## Protein disulfide isomerase family A member 6 (PDIA6), Oryctolagus cuniculus [G1T4H3]

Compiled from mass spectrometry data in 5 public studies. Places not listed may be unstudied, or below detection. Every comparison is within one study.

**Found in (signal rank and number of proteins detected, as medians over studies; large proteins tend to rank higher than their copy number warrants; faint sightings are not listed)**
- liver [#64 of 800 (3 studies, 50 to 460)]
- heart left ventricle [#490 of 4300 (1 study)]
- seminal plasma [#270 of 390 (1 study)]
- liver (Oryctolagus cuniculus with Rabbit haemorrhagic disease virus) [#520 of 1200 (1 study)]

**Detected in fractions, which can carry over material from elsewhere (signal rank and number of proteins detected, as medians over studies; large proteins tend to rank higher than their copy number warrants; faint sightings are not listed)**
- sperm, membranes [#170 of 680 (1 study)]